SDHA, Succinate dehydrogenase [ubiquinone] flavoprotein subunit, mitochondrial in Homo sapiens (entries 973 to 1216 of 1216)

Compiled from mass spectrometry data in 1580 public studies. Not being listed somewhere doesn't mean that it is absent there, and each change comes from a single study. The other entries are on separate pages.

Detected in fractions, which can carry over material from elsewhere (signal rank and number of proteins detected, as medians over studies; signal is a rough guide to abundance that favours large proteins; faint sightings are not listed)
  fibroblasts, nucleus [no. 860 of 6600 (1 study)]
  MDS-L cells, nucleus [no. 520 of 2400 (1 study)]
  IMR-90 cells, soluble fraction [no. 920 of 7100 (1 study)]
  MM.1S cells, cell surface [no. 590 of 2900 (1 study)]
  BLaER1 cells, chromatin [no. 760 of 4800 (1 study)]
  liver, RIPA-insoluble fraction [no. 440 of 1600 (1 study)]
  SH-SY5Y cells, plasma membrane [no. 760 of 4600 (1 study)]
  trophectoderm stem cells, nanovesicles [no. 510 of 2100 (1 study)]
  foreskin fibroblasts, cytoplasm [no. 880 of 5900 (1 study)]
  C91/PL cells, virions (Homo sapiens with Human T-lymphotropic virus 1) [no. 530 of 2100 (1 study)]
  fibroblasts, nucleus (Homo sapiens with Murine respirovirus) [no. 960 of 6600 (1 study)]
  HAP1 cells, nucleus [no. 540 of 2100 (1 study)]
  REH cells, cell surface [no. 580 of 2300 (1 study)]
  HEK293T cells, lysosomes [no. 640 of 2700 (1 study)]
  fetal cortex cerebroids, soluble ECM fraction [no. 670 of 2800 (1 study)]
  RS4;11 cells, cell surface [no. 670 of 2600 (1 study)]
  HEK293T cells, FUS droplets [no. 660 of 2400 (1 study)]
  HBEC34-KT cells, culture medium [no. 990 of 5000 (1 study)]
  apoptotic bodies, extracellular vesicles [no. 660 of 2200 (1 study)]
  SEM cells, cell surface [no. 690 of 2400 (1 study)]
  HEK293T cells, microsomes [no. 1200 of 6400 (1 study)]
  IMR-90 cells, insoluble fraction [no. 1200 of 7300 (1 study)]
  LNCaP cells, extracellular vesicles [no. 910 of 3800 (1 study)]
  NB-EBC1 cells, plasma membrane [no. 1100 of 5000 (1 study)]
  Jurkat cells, extracellular vesicles [no. 1100 of 4600 (1 study)]
  bronchial epithelial cells, mucus [no. 1100 of 4000 (1 study)]
  rhabdomyosarcoma cells, membranes [no. 1200 of 4500 (1 study)]
  vascular smooth muscle cells, extracellular vesicles [no. 1100 of 3900 (1 study)]
  naive pluripotent stem cells, chromatin [no. 1700 of 5600 (1 study)]

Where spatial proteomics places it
  mitochondrion [U2OS cells, NCI-H1975 cells, NCI-H2009 cells, NCI-H727 cells, Flp-In 293 cells, MRC-5 cells, fibroblasts, HFFF2 cells, liver, HEK293 cells, SGBS adipocytes, THP-1 cells, iNeurons, iPSC-CMs, CFBE41o- cells, A549 cells]

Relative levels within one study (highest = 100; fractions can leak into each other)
  biliary tract cancer cell lines 100, prostate cancer cell lines 67, endometrium cancer cell lines 66, esophagus cancer cell lines 57, down to pleura cancer cell lines 36
  PC-3 cells 100, RERF-LC-KJ cells 28, ABC-1 cells 18
  HCC70 cells 100, SK-BR-3 cells 90, HCC1954 cells 82, HCC1937 cells 81, down to LCC2 cells 56
  HCC2157 cells 100, HCC1937 cells 67, MDA-MB-231 cells 66, MDA-MB-468 cells 66, down to MDA-MB-453 cells 51
  hepatocytes 100, Kupffer cells 19, hepatic stellate cells 5, liver sinusoidal endothelial cells 5
  HT-29 cells 100, RKO cells 62, induced pluripotent stem cells 46
  BV-173 cells cell surface 100, EBV B lymphoblastoid cells cell surface 54, RS4;11 cells cell surface 36, REH cells cell surface 35, down to KOPN-8 cells cell surface 5
  HL-60 cells 100, OCI-AML3 cells 77, SET-2 cells 64, OCI-AML2 cells 61, down to ME-1 cells 27
  KYSE-270 cells 100, SU.86.86 cells 78, TT cells 40, COR-L24 cells 25
  Hs 766T cells 100, MIA PaCa-2 cells 35, AsPC-1 cells 28, PL45 cells 27
  foreskin fibroblasts 100, embryonic stem cells 49, 2102Ep cells 45
  SK-BR-3 cells membranes 100, Caco-2 cells membranes 94, PNT2 cells membranes 13
  fractions of trophectoderm stem cells: nanovesicles 100, whole 36
  SNU-182 cells 100, HepG2 cells 91, PLC/PRF/5 cells 86, HLF cells 63, down to HuH-6 cells 36
  NCI-H1975 cells 100, K562 cells 67, NCI-H2030 cells 50, A431 cells 45, down to SK-MEL-2 cells 20
  Panc 10.05 cells 100, HPAC cells 96, SW1990 cells 57, AsPC-1 cells 51, down to PANC-1 cells 43
  SNU-182 cells 100, HepG2 cells 91, PLC/PRF/5 cells 86, PH5CH-LTm cells 71, down to Huh-6 cells 36
  NCI-H1437 cells culture medium 100, NCI-H1975 cells culture medium 80, NCI-H23 cells culture medium 37
  CaOV3 cells 100, OVSAHO cells 80, KURAMOCHI cells 73, IGROV1 cells 70, down to ES-2 cells 35
  MCF-12F cells mitochondria 100, MDA-MB-231 cells mitochondria 83, T47D cells mitochondria 47
  NOMO-1 cells 100, MOLM-16 cells 62, K562 cells 40
  MCF10A cells 100, BT-549 cells 55, MDA-MB-231 cells 49
  fractions of HEK293T cells: whole 100, SEC61b-positive ER membrane vesicles 56, microsomes 36
  fractions of MDA-MB-231 cells: motile vesicles 100, blebbisomes 72, large extracellular vesicles 22, small extracellular vesicles 3

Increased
  actinomycin D + nutlin-3a vs untreated [human A549 lung carcinoma cells (lysate)]: 1.7-fold (n=3)
  osteogenic induction for 14 days vs growth medium (day 0), mock control cells [human ASC/TERT1 adipose-derived mesenchymal stem cells carrying an empty vector]: 2-fold (n=3)
  adipogenic differentiation (14 days) vs undifferentiated [human bone marrow-derived mesenchymal stromal cells expanded in culture]: 1.9-fold (n=5)
  cortical organoids (IDMA medium) vs undifferentiated iPSCs [10-week cortical organoids differentiated from human induced pluripotent stem cells vs human induced pluripotent stem cells (UCLiOO017-A-1 line)]: 3.1-fold (n=3)
  cortical organoids (BrainPhys medium) vs undifferentiated iPSCs [10-week cortical organoids differentiated from human induced pluripotent stem cells vs human induced pluripotent stem cells (UCLiOO017-A-1 line)]: 3.1-fold (n=3)
  conversion into adipocyte-like cells vs non-converted fibroblasts [normal human dermal fibroblasts cultured in vitro]: 2.1-fold (n=6)
  60 days of differentiation vs undifferentiated stem cells [human neocortex-derived neuroepithelial stem cell cultures]: 2-fold (n=3)
  rosiglitazone vs solvent control [adipocytes differentiated in culture from stromal vascular fraction cells of human subcutaneous adipose tissue]: 5.6-fold (n=7)
  ADAM12S overexpression vs ZsGreen control [human H1688 small cell lung cancer cells stably expressing ZsGreen]: 1.5-fold (n=3)
  gefitinib-resistant HCC827/GR vs parental HCC827 [human HCC827 lung adenocarcinoma cells]: 1.6-fold (n=3)
  MRPS27 knockout vs wild type [human HEK293 cells]: 1.8-fold (n=4)
  hypoxia (1% O2, 1 week) vs normoxia (21% O2) [human HEK293 wild-type cells]: 1.6-fold (n=3)
  day 12 of HC3X differentiation vs day 0 undifferentiated [human induced pluripotent stem cells undergoing hepatogenic differentiation]: 3.1-fold (n=4)
  venetoclax-azacitidine resistant subline vs parental [human HL-60 acute myeloid leukemia cells]: 2-fold (n=4)
  PSTK knockout vs wild type [human HT-1080 cells]: 1.7-fold (n=5)
  PHLDA1 silencing vs control shRNA [human IMR-32 neuroblastoma cells stably transduced with shRNA lentivirus]: 1.6-fold (n=5)
  induced hepatocytes vs iPSCs, both control [induced hepatocytes differentiated from human iPSCs in culture vs human induced pluripotent stem cells]: 1.9-fold (n=5)
  day 2 vs day 0 of neuronal differentiation [H9 human embryonic stem cells differentiating into induced neurons by NGN2 induction]: 1.4-fold (n=2)
  day 4 vs day 0 of neuronal differentiation [H9 human embryonic stem cells differentiating into induced neurons by NGN2 induction]: 1.6-fold (n=2)
  day 6 vs day 0 of neuronal differentiation [H9 human embryonic stem cells differentiating into induced neurons by NGN2 induction]: 1.6-fold (n=2)
  day 40 neurons vs undifferentiated iPSCs [human iPSC-derived NGN2-induced glial-free excitatory neurons (igNeurons) differentiated from iPSCs]: 2.7-fold (n=3)
  day 7 of neuronal induction vs undifferentiated iPSCs [human iPSC-derived cells carrying doxycycline-inducible NGN2, cultured feeder-free]: 1.5-fold (n=3)
  day 14 of neuronal induction vs undifferentiated iPSCs [human iPSC-derived cells carrying doxycycline-inducible NGN2, cultured feeder-free]: 1.7-fold (n=3)
  aneurysm tissue without thrombus vs control aorta [infrarenal abdominal aorta tissue from human adults]: 1.7-fold (n=5)
  day 60 vs day 5 of maturation, wild type [human iPSC-derived cardiomyocytes]: 4.1-fold (n=3)
  day 17 of differentiation vs day 0 [human induced pluripotent stem cells differentiated into keratinocytes in culture]: 1.6-fold (n=5)
  day 7 of neuronal differentiation vs undifferentiated iPSCs [human KOLF2.1J iPSCs differentiated into neurons in culture]: 1.9-fold (n=5)
  day 10 of neuronal differentiation vs undifferentiated iPSCs [human KOLF2.1J iPSCs differentiated into neurons in culture]: 1.6-fold (n=5)
  day 14 of neuronal differentiation vs undifferentiated iPSCs [human KOLF2.1J iPSCs differentiated into neurons in culture]: 1.5-fold (n=5)
  day 21 of neuronal differentiation vs undifferentiated iPSCs [human KOLF2.1J iPSCs differentiated into neurons in culture]: 1.6-fold (n=5)
  day 3 vs day 0 of doxycycline-induced NGN3 differentiation [human NGN3-inducible iPSC-derived neurons (NGN3m line) differentiated in culture]: 1.6-fold (n=3)
  day 5 vs day 0 of doxycycline-induced NGN3 differentiation [human NGN3-inducible iPSC-derived neurons (NGN3m line) differentiated in culture]: 2.5-fold (n=3)
  day 13 of differentiation vs day 0 iPSCs [human Ff-I01 iPSCs differentiated into hepatocyte-like cells in 2D culture]: 1.6-fold (n=3)
  day 17 of differentiation vs day 0 iPSCs [human Ff-I01 iPSCs differentiated into hepatocyte-like cells in 2D culture]: 4.1-fold (n=2)
  day 21 of differentiation vs day 0 iPSCs [human Ff-I01 iPSCs differentiated into hepatocyte-like cells in 2D culture]: 3.3-fold (n=3)
  PMA vs untreated, in SNORD127-inactivated cells [human K562 cells with SNORD127 gene inactivated]: 1.8-fold (n=3)
  PMA vs untreated, in SNORD98-inactivated cells [human K562 cells with SNORD98 gene inactivated]: 1.9-fold (n=4)
  PMA vs untreated, in SNORD91A-inactivated cells [human K562 cells with SNORD91A gene inactivated]: 2.1-fold (n=4)
  differentiation day 4 (96 h) vs proliferating myoblasts (day -1) [immortalized human KM155C25 skeletal muscle satellite cells]: 1.3-fold (n=3)
  hepatocellular carcinoma vs intrahepatic cholangiocarcinoma on normal liver [fresh-frozen tumour tissue from patients with liver or bile duct cancers]: 4.4-fold (n=6)
  compound T (48 h) vs DMSO [human LNCaP cells]: 1.6-fold (n=3)
  lung adenocarcinoma vs matched adjacent normal lung [surgically resected lung tissue from lung adenocarcinoma patients]: 1.6-fold (n=22)
  co-culture with neural progenitor cells vs spheroids alone [human MCF-7 breast cancer cells FACS-sorted from 3D spheroids]: 1.3-fold (n=4)
  tamoxifen-resistant (TAMR) vs parental, both serum-starved and unstimulated [human MCF7 breast cancer cells]: 2.6-fold (n=3)
  E14 (1 µM, 18 h) vs DMSO [human MM.1S multiple myeloma cells]: 1.9-fold (n=4)
  wild-type COX4I1 cDNA vs empty vector [mitochondria isolated from COX4I1-knockout human MOLM-13 leukemia cells]: 1.4-fold (n=3)
  CAF-induced MDSC vs immature dendritic cells [monocyte-derived myeloid cells from healthy human blood donors]: 1.8-fold (n=3)
  DNMT3L knockout vs wild type [chromatin-enriched fraction of human H9 naive pluripotent stem cells]: 1.6-fold (n=3)
  PRLX-93936 (500 nM, 10 h) vs DMSO [human PANC-1 pancreatic cancer cells]: 1.6-fold (n=3)
  RMC-7977 (168 h) vs DMSO [human PANC-1 pancreatic cancer cells]: 1.8-fold (n=3)
  day 59 duct-like organoids vs day 13 pancreatic progenitors [pancreatic cells differentiated in vitro from human embryonic stem cell line HUES8]: 2-fold (n=3)
  rosiglitazone vs DMSO (8 days) [in vitro differentiated human SGBS adipocytes]: 1.6-fold (n=3)
  retinoic acid in 10% FBS for 6 days vs undifferentiated [human SH-SY5Y neuroblastoma cells]: 1.6-fold (n=3)
  retinoic acid then retinoic acid plus TPA in 10% FBS for 6 days vs undifferentiated [human SH-SY5Y neuroblastoma cells]: 1.5-fold (n=3)
  3D culture vs 2D culture [human SK-HEP-1 hepatocellular carcinoma cells]: 1.8-fold (n=4)
  FB23-2 (8 µM, 24 h) vs DMSO [patient-derived SU-DIPGXIII diffuse midline glioma cells]: 1.7-fold (n=3)
  hypospermatogenesis vs obstructive azoospermia with normal spermatogenesis [formalin-fixed paraffin-embedded testis biopsies from men with azoospermia]: 1.6-fold (n=9)
  Sertoli cell only syndrome vs obstructive azoospermia with normal spermatogenesis [formalin-fixed paraffin-embedded testis biopsies from men with azoospermia]: 2.1-fold (n=9)
  MVA infection (12 h) vs mock-infected (12 h) [PMA-differentiated human THP-1 macrophages]: 1.5-fold (n=2)
  MVA infection with cytosine arabinoside (12 h) vs mock-infected (12 h) [PMA-differentiated human THP-1 macrophages]: 1.5-fold (n=2)
  hTERT and SV40 large/small T immortalization vs parental cells [human TIG-3 diploid fibroblasts]: 2.1-fold (n=4)

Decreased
  riboflavin-deficient vs 1 µM riboflavin medium, 96 h [human A375 melanoma cells]: 2.6-fold (n=5)
  riboflavin-deficient vs 1 µM riboflavin medium, 144 h [human A375 melanoma cells]: 4.5-fold (n=5)
  TGS1 knockdown vs control shRNA [human acute myeloid leukaemia cells]: 2.5-fold (n=3)
  term vs second trimester gestation [extracellular vesicles isolated from human amniotic fluid]: 1.6-fold (n=6)
  Crohn's disease affected area vs control [ascending colon biopsies from pediatric patients]: 2.2-fold (n=32)
  ulcerative colitis affected area vs control [ascending colon biopsies from pediatric patients]: 1.8-fold (n=30)
  Crohn's disease affected area vs non-affected area [ascending colon biopsies from pediatric patients]: 1.7-fold (n=32)
  EBV infection (2 days) vs uninfected [primary B cells isolated from human peripheral blood and cultured]: 1.8-fold (n=3)
  EBV infection (4 days) vs uninfected [primary B cells isolated from human peripheral blood and cultured]: 2.3-fold (n=3)
  EBV infection (7 days) vs uninfected [primary B cells isolated from human peripheral blood and cultured]: 2.4-fold (n=3)
  EBV infection (14 days) vs uninfected [primary B cells isolated from human peripheral blood and cultured]: 2.1-fold (n=3)
  EBV infection (28 days) vs uninfected [primary B cells isolated from human peripheral blood and cultured]: 1.8-fold (n=3)
  paraquat (100 µM, 24 h) vs untreated [primary human brain microvascular endothelial cells]: 1.9-fold (n=3)
  BT-549 triple-negative breast cancer cells vs non-tumorigenic MCF-10A cells [human BT-549 breast cancer cells vs human MCF-10A breast epithelial cells]: 1.8-fold (n=9)
  96 h after BCR stimulation vs before stimulation [primary chronic lymphocytic leukemia B cells from peripheral blood of patients, cultured ex vivo]: 1.7-fold (n=6)
  colon tumour vs non-tumour mucosa [extracellular vesicles isolated from the interstitium of human colon tissue]: 2.4-fold (n=10)
  colorectal cancer vs adenoma [colorectal carcinoma tissue vs colorectal adenoma tissue]: 1.6-fold (n=30)
  colorectal adenocarcinoma vs matched benign colonic mucosa [colorectal adenocarcinoma tissue of colorectal cancer patients vs colonic mucosa of colorectal cancer patients]: 1.5-fold (n=15)
  Melissa officinalis extract (375 µg/ml, 48 h) vs vehicle control [human HCT116 colorectal carcinoma cells]: 1.3-fold (n=3)
  auranofin vs untreated control [human HCT116 colorectal carcinoma cells]: 1.6-fold (n=3)
  HNF4A DNA-binding domain deletion vs wild type, at day 9 [hepatic progenitor cells (day 9 of differentiation) derived from human embryonic stem cells]: 1.7-fold (n=4)
  HNF4A DNA-binding domain deletion vs wild type, at day 16 [immature hepatocytes (day 16 of differentiation) derived from human embryonic stem cells]: 6.1-fold (n=4)
  fludarabine-resistant vs sensitive cells, both with DMSO [human HG-3 chronic lymphocytic leukaemia cells, fludarabine-resistance model 3 (doubling exposure)]: 1.7-fold (n=4)
  ATRA (10 µM, 72 h) vs no ATRA, wild type [human HL-60 cells]: 1.6-fold (n=2)
  elesclomol with CuCl2 vs vehicle (DMSO) [human HT-1080 fibrosarcoma cells]: 1.5-fold (n=3)
  25 µM mitragynine (24 h) vs DMSO vehicle [human HT-29 colorectal adenocarcinoma cells]: 1.5-fold (n=5)
  Inflachromene (5 days) vs untreated [proliferative early-passage human IMR90 lung fibroblasts]: 1.5-fold (n=3)
  iPSC 201B7 vs parental dermal fibroblasts [human induced pluripotent stem cells 201B7 vs human dermal fibroblasts HDF1388 in culture]: 1.9-fold (n=3)
  Crohn's disease vs healthy control [intestinal biopsies (ileum or colon) from newly diagnosed, treatment-naive patients and healthy controls]: 2.3-fold (n=67)
  passage 0 vs day 17 of differentiation [human induced pluripotent stem cells differentiated into keratinocytes in culture]: 1.6-fold (n=5)
  day 4 of differentiation vs day 0 iPSCs [human Ff-I01 iPSCs differentiated into hepatocyte-like cells in 2D culture]: 1.7-fold (n=2)
  day 7 of differentiation vs day 0 iPSCs [human Ff-I01 iPSCs differentiated into hepatocyte-like cells in 2D culture]: 1.4-fold (n=3)
  MYLIP knockdown vs non-targeting control [lysosomes isolated by Lyso-IP from human K562 CRISPRi cells (total lysosomal extract)]: 1.3-fold (n=3)
  ATP6V1E1 knockdown vs non-targeting control [lysosomes isolated by Lyso-IP from human K562 CRISPRi cells (total lysosomal extract)]: 1.5-fold (n=3)
  chromophobe renal cell carcinoma tumour vs adjacent healthy kidney tissue [adjacent non-tumour kidney tissue from patients with chromophobe renal cell carcinoma]: 1.5-fold (n=10)
  hepatocellular carcinoma tumor vs adjacent non-tumor tissue [liver tissue from patients with hepatocellular carcinoma]: 2.7-fold (n=124)
  hepatocellular carcinoma tumor vs matched adjacent non-tumor tissue [liver tissue of hepatocellular carcinoma patients]: 1.7-fold (n=8)
  lymphocyte-rich hepatocellular carcinoma vs adjacent normal tissue [formalin-fixed paraffin-embedded liver tissue from patients with hepatocellular carcinoma]: 2.3-fold (n=13)
  M2 macrophages vs monocytes [monocyte-derived myeloid cells from healthy human blood donors vs monocytes from healthy human blood donors]: 1.7-fold (n=3)
  TR-57 (150 nM, 48 h) vs DMSO vehicle [human MDA-MB-231 triple-negative breast cancer cells]: 4.3-fold (n=11)
  MDA-MB-231 triple-negative breast cancer cells vs non-tumorigenic MCF-10A cells [human MDA-MB-231 breast cancer cells vs human MCF-10A breast epithelial cells]: 2-fold (n=9)
  formalin-fixed paraffin-embedded vs fresh frozen preservation [WHO grade I meningioma tumour tissue from patients]: 2-fold (n=8)
  COX4I1 sgRNA vs control sgRNA [mitochondria isolated from human MOLM-13 Cas9-expressing leukemia cells]: 1.5-fold (n=3)
  pancreatoblastoma vs normal [formalin-fixed paraffin-embedded pancreas tissue from people]: 2-fold (n=9)
  pancreatoblastoma vs acinar cell carcinoma [formalin-fixed paraffin-embedded pancreas tissue from people]: 1.7-fold (n=10)
  5 uM brequinar (7 days) vs DMSO [human PaTu-8902 pancreatic cancer cells]: 1.8-fold (n=3)
  day 8 vs day 0 of neuronal induction, 2D culture [human ReNcell neural stem cells differentiated into neurons]: 1.4-fold (n=2)
  day 18 vs day 0 of neuronal induction, 2D culture [human ReNcell neural stem cells differentiated into neurons]: 1.5-fold (n=2)
  psoriatic lesional skin vs healthy skin [skin biopsies of human volunteers and psoriasis patients]: 1.7-fold (n=5)
  lesional vs normally looking skin of psoriasis patients [skin biopsies of human volunteers and psoriasis patients]: 1.8-fold (n=5)
  7 days after wounding vs 1 day after wounding [full-thickness skin biopsies from leg wounds of healthy older adults]: 1.3-fold (n=14)
  periprosthetic joint infection vs non-infectious arthroplasty failure [sonicate fluid from arthroplasty components removed at revision surgery from people]: 3-fold (n=24)
  EZH2 inhibitor vs DMSO [human SU-DHL-6 diffuse large B cell lymphoma cells]: 1.6-fold (n=4)
  U266 EVs vs MM.1s EVs [extracellular vesicles from human U266 multiple myeloma cells vs extracellular vesicles from human MM.1s multiple myeloma cells]: 7-fold (n=3)
  laminar shear stress vs static [human umbilical vein endothelial cells (HUVEC) cultured under flow or static conditions]: 1.6-fold (n=4)
  oscillatory shear stress vs static [human umbilical vein endothelial cells (HUVEC) cultured under flow or static conditions]: 1.7-fold (n=4)

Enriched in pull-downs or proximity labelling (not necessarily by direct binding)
  GFP-USP11(C318S) pull-down vs GFP alone [anti-GFP pull-downs from human 293 cells]: 4-fold (n=3)
  COX4-Flag pull-down vs COA7 knockout control [anti-FLAG pull-downs from human cultured cells]: 4.4-fold (n=3)
  COA7-Flag pull-down vs wild-type control, Triton X-100 [anti-FLAG pull-downs from human cultured cells]: 2.9-fold (n=3)
  TMEM126A-Flag pull-down vs wild-type control, digitonin [anti-FLAG pull-downs from human cultured cells]: 7.4-fold (n=3)
  HA lysosome IP vs FLAG control IP, both DMSO-treated [lysosome immunoprecipitates (LysoIP, HA-tagged) from patient-derived glioblastoma stem-like cells vs FLAG-tag control immunoprecipitates from patient-derived glioblastoma stem-like cells]: 3.4-fold (n=4)
  PARP10 pull-down vs control pull-down [His-PARP10 pull-downs from human HCT116 cell lysate]: quantified only in PARP10 (n=4)
  PP1alpha pull-down vs GFP alone [Strep-Tactin pull-downs from human HEK293 Flp-In T-REx cells stably expressing Strep-HA tagged bait proteins]: 2.6-fold (n=3)
  FLAG-SFXN4 pull-down vs control pull-down [anti-FLAG pull-downs from human HEK293 cells]: 15-fold (n=3)
  FLAG-POLR3B wild type pull-down vs empty FLAG vector, 11 h [anti-FLAG pull-downs from human HEK293 cells transfected with FLAG-tagged constructs]: quantified only in WT 11 h (n=3)
  COX4-FLAG pull-down vs untagged control [anti-FLAG pull-downs from human HEK293 cells]: 8.2-fold (n=3)
  MTS-APEX2 labelling pull-down vs negative control [streptavidin pull-downs of biotin-labelled proteins from human HEK293 cells expressing mitochondrial matrix-targeted APEX2]: 17-fold (n=3)
  alkyne probe ABP816 pull-down vs DMSO [streptavidin pull-downs of probe-labelled HEK293 cell lysate]: 2.7-fold (n=3)
  alkyne probe ABP865 pull-down vs DMSO [streptavidin pull-downs of probe-labelled HEK293 cell lysate]: 2.3-fold (n=3)
  anti-SSBP1 antibody vs control IgG [antibody-guided proximity-labeling pull-downs from human HEK293T cells]: 6.5-fold (n=3)
  FLAG-SCRIB pull-down vs control pull-down [anti-FLAG pull-downs from human HEK293T cells]: 130-fold (n=9)
  GFP-TDIF short pull-down vs GFP alone [GFP-Trap pull-downs from human HEK293T cells transfected with GFP]: 2.9-fold (n=3)
  Strep-tagged ubiquitin pull-down vs empty beads [Strep-Tactin pull-downs from human HEK293T whole cell extract]: 2.6-fold (n=3)
  SFB-FAM134B pull-down vs SFB-empty pull-down, both with non-targeting siRNA [pull-downs of SFB-tagged proteins from human HEK293T cells]: 2.1-fold (n=3)
  AIFM1-HA pull-down vs mock [anti-HA pull-downs from human HEK293T AIFM1 knockout cells]: 3.5-fold (n=4)
  SDHAF2-FLAG pull-down at low doxycycline vs uninduced [anti-FLAG pull-downs from human HEK293T SDHAF2 knockout cells expressing doxycycline-inducible SDHAF2-FLAG]: 7.7-fold (n=3)
  SunTag-tagged PFN1 M114T vs untagged PFN1 M114T [streptavidin pull-downs from methanol-fixed human HEK293T cells expressing profilin 1 variants, labelled in trans with antibody-APEX2]: 2.6-fold (n=3)
  NUDT5-3xFlag pull-down vs untagged control pull-down [anti-FLAG pull-downs from human HEK293T cells]: 2.5-fold (n=3, technical repeats)
  AFG3L2-His pull-down vs cells without His-tagged bait [anti-His pull-downs from human HEK293T Flp-In T-REx cells after DSP cross-linking and digitonin lysis]: 4.1-fold (n=4)
  AFG3L2 E408Q-His pull-down vs cells without His-tagged bait [anti-His pull-downs from human HEK293T Flp-In T-REx cells after DSP cross-linking and digitonin lysis]: 2.6-fold (n=4)
  PPP1CB-ALK pull-down vs empty vector pull-down [affinity purifications from immortalized normal human astrocytes]: 2-fold (n=3)
  TLR7 probe vs IgG control [streptavidin pull-downs of cell-surface proximity-labelled human MEL562 melanoma cells]: 9.4-fold (n=3)
  DDR1 pY484 phosphopeptide pull-down vs blocked beads [pull-downs from a mixed lysate of human Jurkat, MCF-7, MV4-11 and SK-N-BE2 cells]: 5-fold (n=14, technical repeats)
  TurboID-TRIM52 pull-down vs TurboID-EGFP pull-down, both with epoxomicin [streptavidin pull-downs of biotinylated proteins from human RKO cells expressing TurboID-TRIM52 vs streptavidin pull-downs of biotinylated proteins from human RKO cells expressing TurboID-EGFP]: 4.9-fold (n=3)
  OB-b3 probe vs parent compound OB-b alone [streptavidin-type (NeutrAvidin) enrichment of probe-labelled proteins from human SJSA-1 cells]: quantified only in probe (n=4)
  biotin-labelled surface pull-down vs no-biotin control [surface-biotinylated proteins from human U-87 MG glioblastoma cells]: quantified only in U87 biotin (n=3)

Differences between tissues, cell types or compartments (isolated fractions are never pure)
  embryonal carcinoma cells vs foreskin fibroblasts [Homo sapiens]: 2.1-fold lower (n=3)
  late vs early endosomes, infected without amphotericin B [Homo sapiens A549 cells]: 1.6-fold higher (n=3)
  primary adipocytes vs stromal vascular fraction [Homo sapiens]: 1.7-fold higher (n=7)
  density fraction 4 (endo-lysosomal-enriched EVs) vs fraction 1 (plasma membrane-enriched EVs) [extracellular vesicles isolated by density gradient from postmortem brain tissue of individuals with Alzheimer's disease]: 1.6-fold higher (n=8)
  density fraction 7 (mitochondria-enriched EVs) vs fraction 4 (endo-lysosomal-enriched EVs) [extracellular vesicles isolated by density gradient from postmortem brain tissue of individuals with Alzheimer's disease]: 5.1-fold higher (n=8)
  density fraction 8 vs fraction 1 [extracellular vesicles isolated by density gradient from postmortem brain tissue of individuals with Alzheimer's disease]: 13-fold higher (n=5)
  CAF secretome vs colorectal cancer cell secretome [Homo sapiens culture medium]: 1.4-fold higher (n=9)
  membrane/organelle fraction vs cytosol, resting cells [Homo sapiens CD4+ T cells]: 5.4-fold higher (n=3)
  CD8+ T cells vs B cells [Homo sapiens]: 1.7-fold higher (n=4)
  nucleus vs cytoplasm in mock-infected cells [Homo sapiens cultured cells]: 7-fold lower (n=4)
  cultured fibroblasts vs cultured keratinocytes [Homo sapiens]: 4.4-fold lower (n=5)
  embryonic stem cells vs foreskin fibroblasts [Homo sapiens]: 2-fold lower (n=3)
  fibroblasts vs embryonic stem cells [Homo sapiens]: 1.7-fold higher (n=3)
  fibroblasts vs iPSCs [Homo sapiens]: 1.5-fold higher (n=3)
  nuclear vs cytoplasmic fraction, mock-infected [Homo sapiens foreskin fibroblasts]: 6.3-fold lower (n=3)
  nuclear fraction vs cytoplasmic fraction [Homo sapiens HEK293F cells]: 4-fold lower (n=4)
  microsomes vs cell lysate [human HEK293T cells expressing cleavable epitope-tagged REEP5]: 2.1-fold lower (n=3)
  microsomes vs cell lysate [human HEK293T cells expressing cleavable epitope-tagged SEC61b]: 2.6-fold lower (n=3)
  hepatic stellate cells vs hepatocytes [Homo sapiens]: 17-fold lower (n=3)
  HT-29 cells vs iPSCs [Homo sapiens]: 2.2-fold higher (n=3)
  hiPS cells vs HEK293 cells, both carrying inducible KRAB-dCas9 [Homo sapiens]: 2.3-fold lower (n=3)
  100,000 g pellet vs 10,000 g pellet [extracellular vesicles from conditioned medium of human Jurkat cells]: 72-fold lower (n=3)
  KURAMOCHI vs NIHOVCAR3 cells [Homo sapiens]: 1.5-fold higher (n=6)
  liver sinusoidal endothelial cells vs hepatocytes [Homo sapiens]: 19-fold lower (n=3)
  MoVes vs small EVs [extracellular vesicles from human MDA-MB-231 breast cancer cells]: 36-fold higher (n=3)
  monocytes vs CD8+ T cells [Homo sapiens]: 1.9-fold lower (n=4)
  nucleus vs whole cell input [human neural stem cells]: 1.6-fold lower (n=4)
  nucleus vs cytosol [human neural stem cells]: 1.6-fold lower (n=4)
  hSYN1::dTomato+ neurons vs SOX2::EGFP+ progenitors at day 90 [Homo sapiens]: 1.4-fold higher (n=3)
  stroma vs tumor epithelium [Homo sapiens]: 2.9-fold lower (n=15)
  RKO cells vs iPSCs [Homo sapiens]: 1.4-fold higher (n=3)
  SCC-25 cells vs HSC-6 cells [Homo sapiens]: 2-fold higher (n=3)
  tumor cell compartment vs stroma compartment, primary tumor [Homo sapiens]: 9.7-fold higher (n=12)
  subacromial bursa vs supraspinatus tendon [Homo sapiens]: 2.1-fold higher (n=7)
  small membrane-bound remnants vs cell lysate [human SW620 colorectal cancer cells]: 6.2-fold lower (n=3)
  extruded nanovesicles vs whole cell lysate [Homo sapiens trophectoderm stem cells]: 2.3-fold higher (n=5)
  extracellular vesicles vs whole cell lysate [Homo sapiens trophectoderm stem cells]: 2-fold lower (n=6)
  white matter vs cortex in control brain [laser-microdissected formalin-fixed post-mortem human brain tissue]: 1.8-fold lower (n=3)

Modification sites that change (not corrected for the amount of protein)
  K541 acetylation (P31040): HDAC3 knockout with catalytically inactive HDAC3 vs wild type [human HAP1 cells]: 1.5-fold lower (n=3)
  K615 acetylation (P31040): HDAC3 knockout with catalytically inactive HDAC3 vs wild type [human HAP1 cells]: 1.4-fold lower (n=3)
  K624 acetylation (P31040): HDAC3 knockout with catalytically inactive HDAC3 vs wild type [human HAP1 cells]: 1.7-fold lower (n=3)
  T396 phosphorylation (P31040): 10% serum (10 min) vs untreated [human HaCaT cells]: 6-fold higher (n=4)
  Y543 tyrosine phosphorylation (P31040): CSK inhibitor (120 min) vs DMSO [human DOHH2 B-cell lymphoma cells]: 2.2-fold higher (n=3)